## GUK1, guanylate kinase, Felis catus

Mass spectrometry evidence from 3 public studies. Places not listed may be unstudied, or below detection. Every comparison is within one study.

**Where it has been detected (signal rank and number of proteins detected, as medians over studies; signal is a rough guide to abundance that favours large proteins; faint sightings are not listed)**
brain  #790 of 1300 (1 study)
oocytes  #1300 of 3200 (1 study)
renal cortex  #1700 of 2600 (1 study)